== LOC123084736 – CN hydrolase domain-containing protein, Triticum aestivum ==

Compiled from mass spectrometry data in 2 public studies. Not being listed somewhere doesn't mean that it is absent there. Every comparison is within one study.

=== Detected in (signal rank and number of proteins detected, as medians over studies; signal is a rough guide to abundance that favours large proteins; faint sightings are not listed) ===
* leaf: #440 of 4100 (1 study)
* wheat flour: #520 of 1900 (1 study)
* sourdough (microbial community with Triticum aestivum): #940 of 2500 (1 study)